Title: Slc6a6 Sodium- and chloride-dependent taurine transporter, Mus musculus

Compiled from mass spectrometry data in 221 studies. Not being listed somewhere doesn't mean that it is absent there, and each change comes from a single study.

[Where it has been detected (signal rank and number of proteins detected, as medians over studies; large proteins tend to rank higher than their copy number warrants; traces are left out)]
• astrocytes — no. 81 of 6200 (1 study)
• hepatoma cells — no. 630 of 8600 (1 study)
• IMG microglial cells — no. 850 of 7700 (2 studies, 530 to 1200)
• muscle stem cells — no. 960 of 6900 (1 study)
• brain — no. 1000 of 6600 (15 studies, middle half 430 to 4200)
• retina — no. 840 of 4500 (9 studies, middle half 380 to 1600)
• hippocampal neurons — no. 1100 of 7300 (2 studies, 900 to 1300)
• AML12 cells — no. 1100 of 5800 (2 studies, 780 to 1400)
• mast cells — no. 1400 of 6600 (1 study)
• microglia — no. 1400 of 6300 (3 studies, 1200 to 3200)
• pancreatic cancer cells — no. 1500 of 7100 (1 study)
• B16-F10 cells — no. 1700 of 7400 (1 study)
• C2C12 cells — no. 1600 of 6100 (2 studies)
• cortical astrocytes — no. 1600 of 6500 (1 study)
• kidney tubules — no. 1600 of 6100 (2 studies, 1500 to 1700)
• immortalized bone marrow-derived macrophages — no. 1600 of 5100 (3 studies, 1200 to 2500)
• rod photoreceptors — no. 710 of 1100 (1 study)
• RAW264.7 cells (Mus musculus with Streptococcus suis) — no. 1200 of 2800 (1 study)
• primary neurons — no. 2200 of 9200 (1 study)
• alveolar macrophages — no. 1500 of 4000 (1 study)
• brain endothelial cells — no. 1400 of 3700 (4 studies, 350 to 2600)
• N9 microglia — no. 1800 of 6300 (1 study)
• RAW264.7 cells — no. 1700 of 5300 (3 studies, 1400 to 2400)
• hippocampus — no. 1900 of 6400 (10 studies, middle half 950 to 3200)
• J774A.1 cells — no. 1900 of 5900 (1 study)
• BMA3.1A7 cells — no. 1800 of 5500 (1 study)
• NCU10K cells — no. 1500 of 3600 (1 study)
• C2C12 myotubes — no. 1500 of 3800 (3 studies, 1500 to 2000)
• LM3 cells — no. 1900 of 5800 (1 study)
• Neuro-2a cells — no. 2200 of 7200 (2 studies, 2000 to 2400)
• cerebellum — no. 2200 of 7000 (2 studies, 390 to 4000)
• osteoclasts — no. 1600 of 3400 (1 study)
• KP-1 cells — no. 1700 of 3600 (1 study)
• glomerulus — no. 1900 of 4200 (3 studies, 1500 to 3300)
• sperm — no. 1800 of 3800 (2 studies, 1600 to 2100)
• reprogrammed hepatocytes — no. 1800 of 3800 (1 study)
• KPK cells — no. 1800 of 3700 (1 study)
• NIH-3T3 cells — no. 2500 of 6800 (3 studies, 2100 to 3200)
• primary myoblasts — no. 1900 of 4100 (1 study)
• embryonic fibroblasts — no. 2500 of 6600 (14 studies, middle half 1400 to 3100)
• cortical neurons — no. 2500 of 6500 (4 studies, 1400 to 4800)
• liver-recruited macrophages — no. 2100 of 4600 (1 study)
• bone marrow-derived macrophages — no. 2500 of 6200 (7 studies, 1600 to 4000)
• kidney — no. 2500 of 6000 (13 studies, middle half 2100 to 3000)
• podocytes — no. 2800 of 7400 (1 study)
• Y1 cells — no. 1900 of 3400 (1 study)
• MEF cells — no. 2400 of 5100 (1 study)
• kidney glomerulus — no. 3200 of 8800 (1 study)
• Pfa1 embryonic fibroblasts — no. 1800 of 2800 (1 study)
• tenocytes — no. 2700 of 6200 (1 study)
• CLU177 cells — no. 2200 of 4100 (1 study)
• cancer-associated fibroblasts — no. 2600 of 5500 (1 study)
• immortalized macrophages — no. 2500 of 4900 (1 study)
• hepatocytes — no. 3000 of 7100 (2 studies, 2300 to 3700)
• MIN6 cells — no. 3300 of 8300 (1 study)
• LLC cells — no. 2700 of 5500 (1 study)
• T-cell blasts — no. 2400 of 4100 (1 study)
• small intestine epithelium — no. 2600 of 4900 (1 study)
• ML-1 cells — no. 3200 of 7000 (1 study)
• neural retina — no. 3000 of 6200 (2 studies, 2700 to 3300)
• preosteoclasts — no. 2900 of 5600 (1 study)
• colon — no. 3000 of 6000 (2 studies, 1200 to 4900)
• pancreatic cancer organoids — no. 2900 of 5100 (1 study)
• embryonic stem cells — no. 3000 of 5700 (7 studies, 2000 to 3900)
• striatum — no. 3600 of 7800 (3 studies, 1400 to 5400)
• Hepa 1-6 cells — no. 3200 of 6100 (2 studies, 1900 to 4500)
• small intestine — no. 3400 of 6900 (1 study)
• pluripotent stem cells — no. 3400 of 7000 (1 study)
• CD4+ T cells — no. 3400 of 6600 (2 studies, 2700 to 4000)
• glomeruli — no. 4100 of 9700 (1 study)
• glomerular endothelial cells — no. 2700 of 4000 (1 study)
• hypothalamus — no. 3700 of 7100 (3 studies, 40 to 4300)
• mIMCD3 cells — no. 3200 of 5400 (1 study)
• gonadal white adipocytes — no. 3800 of 7600 (1 study)
• spinal cord macrophages — no. 4100 of 8400 (1 study)
• fibroblasts — no. 4000 of 7900 (1 study)
• intestinal epithelial cells — no. 3800 of 7300 (1 study)
• sciatic nerve — no. 3800 of 7100 (2 studies, 3200 to 4400)
• Th2 cells — no. 3900 of 7200 (1 study)
• brown adipose tissue — no. 3600 of 6300 (2 studies, 3100 to 4200)
• BV-2 cells — no. 3600 of 6200 (3 studies, 1500 to 3700)
• cultured microglia — no. 3900 of 7000 (1 study)
• heart — no. 3600 of 6000 (1 study)
• B16 cells — no. 3600 of 5600 (1 study)
• intestine — no. 4300 of 8000 (1 study)
• NSC-34 cells — no. 3800 of 6300 (1 study)
• lung fibroblasts — no. 4100 of 7100 (1 study)
• CD8+ T cells — no. 4500 of 7700 (3 studies, 4100 to 4900)
• lung — no. 5100 of 9100 (3 studies, 4400 to 5700)
• MH22a cells — no. 4300 of 6300 (1 study)
• liver — no. 5000 of 7800 (7 studies, 2300 to 6100)
• somites — no. 5400 of 7800 (1 study)
• spleen — no. 5800 of 8500 (2 studies)
• thalamus — no. 5900 of 8800 (1 study)
• subcutaneous adipose tissue — no. 5900 of 8700 (1 study)

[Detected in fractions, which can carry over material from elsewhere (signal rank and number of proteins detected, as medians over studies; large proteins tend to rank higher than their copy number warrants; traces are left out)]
• B16-F1R2 cells, extracellular vesicles — no. 65 of 1500 (1 study)
• B16-F1 cells, extracellular vesicles — no. 92 of 1500 (1 study)
• E0771 LM2 cells, plasma membrane — no. 170 of 3300 (1 study)
• M1 myeloid leukemia cells, cell surface — no. 87 of 800 (1 study)
• embryonic fibroblasts, cell surface — no. 82 of 570 (1 study)
• COPI vesicles — no. 87 of 560 (1 study)
• B16-F10 cells, extracellular vesicles — no. 170 of 1400 (2 studies, 110 to 230)
• embryonic stem cells, cell surface — no. 140 of 1000 (1 study)
• HCA1 hepatocellular carcinoma cells, extracellular vesicles — no. 130 of 560 (1 study)
• T-cell blasts, T-cell immunological synaptosomes — no. 310 of 3300 (1 study)
• T-cell blasts, exosomes — no. 370 of 3100 (1 study)
• hepatic stellate cells, membranes — no. 600 of 3900 (1 study)
• cytotoxic T cells, extracellular vesicles — no. 390 of 1500 (1 study)
• striatum, synaptosomes — no. 1100 of 7800 (1 study)
• mesothelial cells, membranes — no. 1200 of 6000 (1 study)
• bone marrow, membranes — no. 1500 of 8500 (1 study)
• dermal microvascular endothelial cells, extracellular vesicles — no. 960 of 3300 (1 study)
• C2C12 cells, cytoplasm — no. 1400 of 6900 (1 study)
• retina, membranes — no. 1100 of 4200 (1 study)
• C2C12 cells, nucleus — no. 1500 of 5800 (1 study)

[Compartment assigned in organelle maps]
• plasma membrane — E14TG2a cells

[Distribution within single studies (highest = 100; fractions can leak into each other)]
• BV-2 cells 100, cultured microglia 62, microglia 20
• kidney 100, brain 56, liver 26
• kidney 100, small intestine 44, brain 34, large intestine 28
• dorsal spinal cord 100, paw skin 2, dorsal root ganglion 1
• fractions of 4T1 cells: motile vesicles 100, small extracellular vesicles 66, 2800 g pellet 38, large extracellular vesicles 34, down to blebbisomes 25

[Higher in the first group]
• primary B cells from mouse lymph nodes; activated vs naive: 12x (n=3)
• CD19+ B cells sorted from lymph nodes of adult C57BL/6 mice; LPS and IL-4 (24 h) vs naive: 6.7x (n=3)
• splenic CD23+ B cells from mice, purified and stimulated in vitro; TLR9 ligand added vs none, in wild-type B cells stimulated with anti-IgM and anti-CD40: 1.3x (n=4)
• B cells purified from lymph nodes of adult C57BL/6 mice; anti-CD40 (40 h) vs naive: 5x (n=3)
• B cells purified from lymph nodes of adult C57BL/6 mice; anti-CD40 + IL-4 (40 h) vs naive: 14x (n=3)
• B cells purified from lymph nodes of adult C57BL/6 mice; anti-IgM (40 h) vs naive: 25x (n=3)
• B cells purified from lymph nodes of adult C57BL/6 mice; anti-IgM + anti-CD40 (40 h) vs naive: 30x (n=3); this study has 2 more such comparisons
• cytoplasmic fraction of bone marrow cells from INR leukemic mice co-cultured with bone marrow endothelial cells; Compound 27 Elovl1 inhibitor (5 days) vs vehicle: 1.8x (n=3)
• membrane fraction of bone marrow cells from INR leukemic mice co-cultured with bone marrow endothelial cells; Compound 27 Elovl1 inhibitor (7 days) vs vehicle: 1.8x (n=3)
• interscapular brown adipose tissue of mice; high-fat diet vs normal chow diet: 1.4x (n=4)
• primary CD4+ T cells from mice transduced with an empty vector; CD3/CD28 activation for 48 h vs non-stimulated, empty vector: 1.8x (n=4)
• CD8+ T cells from wild-type mice; CD3/CD28 stimulation for 48 h vs not stimulated, Foxk1 knockout: 8.9x (n=4)
• EpCAM+ colonic epithelial cells sorted from distal colon of C57BL/6 mice; wild-type C. rodentium-attached cells (6 dpi) vs uninfected: 2.5x (n=3)
• EpCAM+ colonic epithelial cells sorted from distal colon of C57BL/6 mice; CRM12 C. rodentium-attached cells (6 dpi) vs uninfected: 2.4x (n=3)
• kidney of C57BL/6J mice; 4 weeks vs 1 week of age: 4.9x (n=10)
• liver of male C57BL/6 mice; NPLC0393 vs no NPLC0393, both with CCl4: 1.3x (n=3)
• cultured primary mouse mast cells; IgE and IL-4 vs untreated: 1.6x (n=4)
• cultured primary mouse mast cells; IL-4 and IL-33 vs untreated: 1.7x (n=4)
• cultured primary mouse mast cells; IgE, IL-4 and IL-33 vs untreated: 1.9x (n=4)
• mouse embryonic fibroblast (MEF) cells; osmotic stress (sucrose 450 mosm/L, 24 h) vs control medium, both mock transfected: 5.7x (n=5)
• mouse embryonic fibroblast (MEF) cells; osmotic stress (sucrose 450 mosm/L, 24 h) vs control medium, both Bpgm knockdown: 5.3x (n=5)
• allograft tumors of mouse melanoma cells grown in C57BL/6 mice; Ndufs4 knockout vs non-targeting control: 1.5x (n=4)
• acutely isolated (CD11b MACS) microglia from mice; Cln3Δex7/8 homozygous vs control, at 12 months of age: 1.8x (n=4)
• MutuDC dendritic cell line from mouse; bafilomycin A1 vs mock: 2.6x (n=3)
• oocytes isolated from mouse ovaries; postnatal day 15 vs day 10: quantified only in P15 (n=6)
• primary myoblasts isolated from mouse gastrocnemius muscle and expanded in culture; ERK inhibitor (24 h) vs DMSO: 2.8x (n=3)

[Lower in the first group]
• splenic follicular B cells from mice, sorted and activated in culture with anti-IgM and IL-4 for 24 h; Myc knockout vs control: 3.9x (n=3)
• bone marrow-derived macrophages differentiated in vitro with M-CSF from C57BL/6J mice; LPS plus dexamethasone vs LPS alone (24 h): 1.5x (n=4)
• mouse embryonic fibroblasts and early iPSC colonies during reprogramming with Yamanaka factors; day 3 vs day 0 of reprogramming, wild-type: 2.7x (n=3)
• mouse embryonic fibroblasts and early iPSC colonies during reprogramming with Yamanaka factors; day 3 vs day 0 of reprogramming, CYLD-deficient: 2.2x (n=3)
• mouse E14Tg2a embryonic stem cells; serum/LIF steady state vs 2iL ground state: 1.9x (n=3)
• mouse E14Tg2a embryonic stem cells; epiblast-like stem cells (72 h) vs 2iL ground state: 2.1x (n=3)
• mouse E14Tg2a embryonic stem cells; 2iL to serum/LIF for 3 days vs 2iL: 2x (n=3)
• mouse EPP2 pancreatic cancer cells with doxycycline-induced Cas9; 50 nM rapamycin (40 h) vs DMSO in Ctu1 knockout cells: 1.5x (n=5)
• mouse EPP2 pancreatic cancer cells with doxycycline-induced Cas9; 50 nM rapamycin (40 h) vs DMSO in Elp3 knockout cells: 1.6x (n=5)
• mouse embryonic stem cell-derived gastruloids; 72 h vs 0 h: 3.1x (n=3)
• mouse embryonic stem cell-derived gastruloids; 96 h vs 0 h: 2.7x (n=3)
• mouse embryonic stem cell-derived gastruloids; 120 h vs 0 h: quantified only in 0 h (n=3)
• immortalized bone-marrow-derived macrophages from mice; transfected Kdo2-lipid A (1 ng/mL, 24 h) vs untreated: 1.7x (n=3)
• immortalized bone-marrow-derived macrophages from mice; Pam3CSK4 priming then transfected Kdo2-lipid A vs untreated: 1.8x (n=3)
• kidney of adult mice; unilateral ureteral obstruction vs sham operation: quantified only in Sham (n=5)
• kidney of adult male C57BL/6 mice; sepsis-associated acute kidney injury vs sepsis without kidney injury, both 24 h after LPS: 1.6x (n=6)
• kidney of mice with hepatocyte-specific Uox deletion and control mice; liver-specific Uox knockout vs control: 1.7x (n=6)
• Lin-negative leukemia stem cells sorted from spleens of leukemic mice; Slc6a6 (TauT) knockout vs wild type: 13x (n=5)
• liver of mice; high-fat diet vs normal chow diet: 1.9x (n=8)
• RAW264.7-Dox-Cas9 mouse macrophage cells with Cas9 induced by doxycycline; Psmb7 knockout vs ROSA control knockout, untreated: 1.5x (n=3)
• back skin of adult mice; zileuton vs vehicle gel, both with imiquimod: 1.5x (n=6)

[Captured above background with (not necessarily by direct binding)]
• streptavidin pull-downs of biotinylated proteins from isolated cortical blood vessels of adult mice with astrocyte-specific AAV expression; astrocyte TurboID endfoot pull-down vs tdTomato control pull-down, both PBS-injected: quantified only in TurboID PBS (n=3)
• streptavidin pull-downs of biotinylated proteins from isolated cortical blood vessels of adult mice with astrocyte-specific AAV expression; astrocyte TurboID endfoot pull-down vs tdTomato control pull-down, both LPS-injected: quantified only in TurboID LPS (n=3)
• biotinylated proteins captured from hippocampal CA1 pyramidal neurons of mice; PSD95 intrabody-TurboID vs control TurboID, wild-type mice, 1 month: 2.4x (n=4)
• biotinylated proteins captured from hippocampal CA1 pyramidal neurons of mice; PSD95 intrabody-TurboID vs control TurboID, wild-type mice, 6 months: 2.7x (n=4)
• biotinylated proteins captured from hippocampal CA1 of mice; PSD95-TurboID in stratum oriens vs control TurboID: 3x (n=4)
• biotinylated proteins captured from hippocampal CA1 of mice; PSD95-TurboID in stratum radiatum vs control TurboID: 6x (n=4)
• acyl-biotin exchange pull-downs from immortalized mouse bone marrow-derived macrophages; hydroxylamine-treated vs no-hydroxylamine control, untreated cells: quantified only in untreated HA+ (n=3)
• acyl-biotin exchange pull-downs from immortalized mouse bone marrow-derived macrophages; hydroxylamine-treated vs no-hydroxylamine control, LPS-stimulated cells: quantified only in LPS HA+ (n=3)

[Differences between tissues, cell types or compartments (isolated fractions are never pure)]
• extracellular vesicles from mouse 4T1 breast cancer cells; MoVes vs small EVs: 1.7x higher (n=3)
• extracellular vesicles from mouse 4T1 breast cancer cells; MoVes vs large EVs: 2.5x higher (n=3)
• Mus musculus; dorsal spinal cord vs dorsal root ganglia: 83x higher (n=6)
• Mus musculus; villi vs crypts, both pair-fed: 2.9x higher (n=7)
• Mus musculus; kidney vs brain: 1.7x higher (n=2)
• Mus musculus; liver vs brain: 2.2x lower (n=2)
• Mus musculus; mesangial cells vs endothelial cells: quantified only in endothelial (n=5)
• Mus musculus; podocytes vs endothelial cells: quantified only in endothelial (n=5)
• Mus musculus T-cell blasts; TIS vs parental cell lysate: 44x higher (n=3)
• Mus musculus T-cell blasts; exosomes vs parental cell lysate: 60x higher (n=3)
• Mus musculus T-cell blasts; TIS vs parental cell lysate: 170x higher (n=3)
• Mus musculus T-cell blasts; exosomes vs parental cell lysate: 63x higher (n=3)

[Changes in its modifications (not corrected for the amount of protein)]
• S21 phosphorylation (O35316): ULK1/ULK2 double knockout mouse embryonic fibroblasts; human ULK1 re-expression vs vector control, both starved in HBSS: 1.9x lower (n=5)
• S21 phosphorylation (O35316): mouse embryonic stem cells (E14TG2a) differentiated towards epiblast-like cells; 72 h of epiblast-like cell induction vs untreated: quantified only in 0 min (n=4)
• S21 phosphorylation (O35316): cultured hippocampal neurons from mouse embryos (DIV21); high KCl (56 mM, 5 min) vs low KCl (5.6 mM, 5 min): 1.7x lower (n=4)
• S21 phosphorylation (O35316): mouse NIH3T3 cell clones stably expressing human Erk1; day 3 vs day 1 after plating, wild-type Erk1: 3x lower (n=3)